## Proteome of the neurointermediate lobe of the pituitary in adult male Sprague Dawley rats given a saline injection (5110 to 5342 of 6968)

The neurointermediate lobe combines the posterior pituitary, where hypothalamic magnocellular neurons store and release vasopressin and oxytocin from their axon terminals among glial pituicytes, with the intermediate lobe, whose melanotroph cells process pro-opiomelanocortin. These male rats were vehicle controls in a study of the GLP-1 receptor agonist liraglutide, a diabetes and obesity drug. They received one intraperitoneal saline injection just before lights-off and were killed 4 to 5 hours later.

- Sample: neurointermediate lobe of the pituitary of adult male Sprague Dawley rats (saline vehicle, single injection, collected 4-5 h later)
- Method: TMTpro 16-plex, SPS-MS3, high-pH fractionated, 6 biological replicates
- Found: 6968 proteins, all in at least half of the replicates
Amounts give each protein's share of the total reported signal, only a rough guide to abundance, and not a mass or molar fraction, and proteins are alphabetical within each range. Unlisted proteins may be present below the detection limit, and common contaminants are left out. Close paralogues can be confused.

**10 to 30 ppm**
symbol	name
A0A8I6A1S4	Uncharacterized protein
A0A8I6AD02	Uncharacterized protein
A0A8I6AJQ0	Uncharacterized protein
A0A8I6GDH0	Uncharacterized protein
AABR07040412.1	Diaphanous-related formin 2
Adal	Adenosine deaminase-like
Akap17a	A-kinase-anchoring protein 17A
Akr1b8	Aldo-keto reductase family 1, member B8
Alg10b	Dol-P-Glc:Glc(2)Man(9)GlcNAc(2)-PP-Dol alpha-1,2-glucosyltransferase
Amacr	Alpha-methylacyl-CoA racemase
Amer2	APC membrane recruitment protein 2
Ankrd52	Ankyrin repeat domain 52
Apoa2	Apolipoprotein A-II
Aqp1	Aquaporin-1
Arhgef18	Rho/Rac guanine nucleotide exchange factor 18
Arhgef40	Rho guanine nucleotide exchange factor 40
Arl2bp	ADP-ribosylation factor-like protein 2-binding protein
Armh3	Armadillo-like helical domain-containing 3
B4galnt1	Beta-1,4 N-acetylgalactosaminyltransferase 1
Bcl2l1	Bcl-2-like protein 1
Bloc1s4	Biogenesis of lysosomal organelles complex 1 subunit 4
Bola1	BolA family member 1
Bri3bp	Bri3-binding protein
Brsk1	Serine/threonine-protein kinase BRSK1
Bud31	Protein BUD31 homolog
Calcoco1	Calcium-binding and coiled-coil domain-containing protein 1
Casp3	Caspase-3
Ccdc181	Coiled-coil domain-containing protein 181
Ccdc43	Coiled-coil domain-containing protein 43
Cd180	CD180 antigen (Predicted), isoform CRA_a
Cers2	Ceramide synthase 2
Cfap300	Cilia- and flagella-associated protein 300
Cga	Glycoprotein hormones alpha chain
Chit1	Chitinase
Cibar1	CBY1-interacting BAR domain-containing 1
Clcn7	H(+)/Cl(-) exchange transporter 7
Clic2	Chloride intracellular channel protein 2
Clic5	Chloride intracellular channel protein 5
Clmn	Calmin
Cnot11	CCR4-NOT transcription complex subunit 11
Coa3	Cytochrome c oxidase assembly factor 3
Cog8	Conserved oligomeric Golgi complex subunit 8
Coq7	NADPH-dependent 3-demethoxyubiquinone 3-hydroxylase, mitochondrial
Coq8a	Atypical kinase COQ8A, mitochondrial
Cox6a1	Cytochrome c oxidase subunit 6A1, mitochondrial
Cryab	Alpha-crystallin B chain
Ctdp1	Protein-serine/threonine phosphatase
Ctnnal1	Catenin alpha-like 1
Ctsh	Pro-cathepsin H
Cwc27	Spliceosome-associated protein CWC27 homolog
Cyp7b1	25-hydroxycholesterol 7-alpha-hydroxylase
Dad1	Dolichyl-diphosphooligosaccharide--protein glycosyltransferase subunit DAD1
Dennd11	DENN domain-containing protein 11
Dgke	Diacylglycerol kinase
Dhrs3	Dehydrogenase/reductase 3
Dnmbp	Dynamin-binding protein
Dynlt1	Dynein light chain Tctex-type 1
Ehmt2	Euchromatic histone lysine methyltransferase 2
Eif4enif1	Eukaryotic translation initiation factor 4E nuclear import factor 1
Entpd5	Ectonucleoside triphosphate diphosphohydrolase 5
Esf1	ESF1 homolog
Fam115c	Protein FAM115C-like
Fam210b	Family with sequence similarity 210, member B
Fdx2	Ferredoxin 2
Fkbp14	Peptidylprolyl isomerase
Fnta	Farnesyltransferase, CAAX box, alpha
Galnt7	N-acetylgalactosaminyltransferase 7
Gm5471	Predicted pseudogene 5471
Gng11	Guanine nucleotide-binding protein G(I)/G(S)/G(O) subunit gamma-11
Gnl2	Nucleolar GTP-binding protein 2
Gnl3	Guanine nucleotide-binding protein-like 3
Gon7	GON7 subunit of KEOPS complex
Gpatch8	G patch domain-containing 8
Gpld1	Phosphatidylinositol-glycan-specific phospholipase D
Gpr162	G protein-coupled receptor 162
Gpr89b	G protein-coupled receptor 89B
Gtpbp3	5-taurinomethyluridine-[tRNA] synthase subunit GTPB3, mitochondrial
Hdhd5	Haloacid dehalogenase-like hydrolase domain-containing 5
Heatr1	HEAT repeat-containing protein 1
Hmg20a	High mobility group 20A
Ift43	Intraflagellar transport 43
Inpp5k	Inositol polyphosphate-5-phosphatase K
Ints5	Integrator complex subunit 5
Ints8	Integrator complex subunit 8
Itpr3	Inositol 1,4,5-trisphosphate receptor type 3
Jund	Transcription factor JunD
Kcnh2	Voltage-gated inwardly rectifying potassium channel KCNH2
Ldhd	Lactate dehydrogenase D
Lmf2	Lipase maturation factor 2
LOC100911672	Atrophin-1
LOC288978	Similar to chromosome 2 open reading frame 76
LOC314407	Similar to importin 11
Lrrc8c	Volume-regulated anion channel subunit LRRC8C
Luzp1	Leucine zipper protein 1
Lyar	Cell growth-regulating nucleolar protein
Maneal	Mannosidase, endo-alpha-like
Map2k3	Mitogen-activated protein kinase kinase 3
Map4k4	Mitogen-activated protein kinase kinase kinase kinase 4
Mapk12	Mitogen-activated protein kinase 12
Mapk8ip1	C-Jun-amino-terminal kinase-interacting protein 1
Mcat	Malonyl-CoA-acyl carrier protein transacylase
Mdp1	Magnesium-dependent phosphatase 1
Med4	Mediator of RNA polymerase II transcription subunit 4
Mest	Mesoderm-specific transcript homolog protein
Mgrn1	E3 ubiquitin-protein ligase MGRN1
Mical1	[F-actin]-monooxygenase MICAL1
Mindy2	Ubiquitin carboxyl-terminal hydrolase
Mmtag2	Multiple myeloma tumor-associated protein 2 homolog
Mpc1	Mitochondrial pyruvate carrier 1
Mre11	Double-strand break repair protein MRE11
Mrps15	Small ribosomal subunit protein uS15m
Mt-atp6	ATP synthase F(0) complex subunit a
Mtif2	Mitochondrial translational initiation factor 2
Mtmr12	Myotubularin-related protein 12
Mtpap	Mitochondrial poly(A) polymerase
Naa16	N(alpha)-acetyltransferase 16, NatA auxiliary subunit
Naaa	N-acylethanolamine-hydrolyzing acid amidase
Nat1	Arylamine N-acetyltransferase 1
Nbl1	Neuroblastoma suppressor of tumorigenicity 1
Ncbp3	Nuclear cap-binding protein subunit 3
Ncoa5	Nuclear receptor coactivator 5
Nktr	Natural killer cell triggering receptor
Notch2	Neurogenic locus notch homolog protein 2
Nprl3	GATOR complex protein NPRL3
Nr2c2	Nuclear receptor subfamily 2 group C member 2
Ormdl2	ORM1-like protein
P01836	Ig kappa chain C region, A allele
P0CD96	Overexpressed in colon carcinoma 1 protein homolog
P4htm	Prolyl 4-hydroxylase, transmembrane
Pam16	Presequence translocase-associated motor 16
Papss2	3'-phosphoadenosine 5'-phosphosulfate synthase 2
Pcbd1	Pterin-4 alpha-carbinolamine dehydratase 1
Pcp4l1	Purkinje cell protein 4-like 1
Pctp	Phosphatidylcholine transfer protein
Pde5a	Phosphodiesterase 5A, cGMP-specific, isoform CRA_a
Pde6d	Retinal rod rhodopsin-sensitive cGMP 3',5'-cyclic phosphodiesterase subunit delta
Pdk1	[Pyruvate dehydrogenase (acetyl-transferring)] kinase isozyme 1, mitochondrial
Pgpep1	Pyroglutamyl-peptidase 1
Phf10	PHD finger protein 10
Phyh	Phytanoyl-CoA dioxygenase, peroxisomal
Pla2g15	Lysosomal phospholipase A and acyltransferase
Plscr3	Phospholipid scramblase 3
Pogz	Pogo transposable element with ZNF domain (Predicted), isoform CRA_a
Polb	DNA polymerase beta
Polr3f	DNA-directed RNA polymerase III subunit RPC6
Ppil4	Peptidyl-prolyl cis-trans isomerase
Ppp3cc	Serine/threonine-protein phosphatase
Ppp4r1	Serine/threonine-protein phosphatase 4 regulatory subunit 1
Prorp	Mitochondrial ribonuclease P catalytic subunit
Prpf39	Pre-mRNA-processing factor 39
Prr12	Proline-rich 12
Prss23	Serine protease 23
Psen1	Presenilin-1
Psme3	Glucose-6-phosphatase catalytic subunit 1
Psme4	Proteasome activator subunit 4
Psmg1	Proteasome assembly chaperone 1
Psmg2	Proteasome assembly chaperone 2
Q5M888	UPF0415 protein C7orf25 homolog
Qrsl1	Glutamyl-tRNA(Gln) amidotransferase subunit A, mitochondrial
Rab19	Ras-related protein Rab-19
Rabggtb	Geranylgeranyl transferase type-2 subunit beta
Rasip1	Ras-interacting protein 1
Rbm5	RNA-binding protein 5
Rbm8a	RNA-binding protein 8A
Rbms3	RNA-binding motif, single stranded-interacting protein 3
Rfx1	Regulatory factor X1
Rfx5	Regulatory factor X, 5 (Influences HLA class II expression) (Predicted)
RGD1309104	Similar to RIKEN cDNA 1700025G04 gene
RGD1559909	RIKEN cDNA 1110065P20 gene
Rgs19	Regulator of G-protein signaling 19
Rnf11l1	RCG50351, isoform CRA_b
Rnf181	E3 ubiquitin-protein ligase RNF181
Rps21	Small ribosomal subunit protein eS21
RragB	Ras-related GTP-binding protein B
Rrp9	RNA, U3 small nucleolar interacting protein 2 (Predicted), isoform CRA_a
Sap30bp	SAP30 binding protein (Predicted), isoform CRA_a
Sdc4	Syndecan-4
Sema4a	Semaphorin 4A
Sirt1	NAD-dependent protein deacetylase sirtuin-1
Slc12a5	Solute carrier family 12 member 5
Slc1a5	Amino acid transporter
Slc23a2	Solute carrier family 23 member 2
Slc38a2	Sodium-coupled neutral amino acid symporter 2
Smarcad1	SWI/SNF-related matrix-associated actin-dependent regulator of chromatin subfamily A-containing DEAD/H box 1
Sptlc1	Serine palmitoyltransferase 1
Ssu72	RNA polymerase II subunit A C-terminal domain phosphatase SSU72
Stbd1	Starch-binding domain-containing protein 1
Stk11	Serine/threonine-protein kinase STK11
Stk25	Serine/threonine kinase 25
Stxbp4	Syntaxin-binding protein 4
Sumo4	Small ubiquitin-related modifier
Syngr1	Synaptogyrin-1
Taco1	Translational activator of cytochrome c oxidase 1
Tbc1d2	TBC1 domain family member 2A
Tcaf1	Similar to mKIAA0738 protein (Predicted), isoform CRA_a
Tenm1	Teneurin transmembrane protein 1
Tex2	Testis expressed gene 2
Thsd4	Thrombospondin type 1 domain-containing 4
Tlk1	Tousled-like kinase 1
Tm6sf1	Transmembrane 6 superfamily member 1
Tmeff2	Transmembrane protein with EGF-like and two follistatin-like domains 2
Tmem109	Voltage-gated monoatomic cation channel TMEM109
Tmem132c	Transmembrane protein 132C
Tmem175	Endosomal/lysosomal proton channel TMEM175
Tmem186	Transmembrane protein 186
Tmem41b	Transmembrane protein 41B
Tmub1	Transmembrane and ubiquitin-like domain-containing protein 1
Tp53bp2	Tumor protein p53 binding protein, 2
Tp53rk	Non-specific serine/threonine protein kinase
Trappc6a	Trafficking protein particle complex subunit 6A
Triobp	TRIO and F-actin-binding protein
Trmt1	tRNA methyltransferase 1
Tspan3	Tetraspanin
Tssc4	Protein TSSC4
Ttc39c	Tetratricopeptide repeat protein 39C
Tubb1	Tubulin beta chain
Tut4	Terminal uridylyl transferase 4
Twsg1	Twisted gastrulation BMP-signaling modulator 1
Txnrd3	Thioredoxin-disulfide reductase
Ubash3b	Ubiquitin-associated and SH3 domain-containing, B
Ube2e1	Ubiquitin-conjugating enzyme E2E 1
Ube2q2	Ubiquitin-conjugating enzyme E2 Q2
Ube2r2	Ubiquitin-conjugating enzyme E2R 2
Ublcp1	Ubiquitin-like domain-containing CTD phosphatase 1
Usp13	Ubiquitin carboxyl-terminal hydrolase
Uxt	Protein UXT
Wasf3	Wiskott-Aldrich syndrome protein family member
Wdr24	GATOR complex protein WDR24
Wdr43	WD repeat-containing protein 43
Wipf3	WAS/WASL-interacting protein family member 3
Xxylt1	Xyloside xylosyltransferase 1
Znf830	Zinc finger protein 830
Zswim8	Zinc finger, SWIM-type-containing 8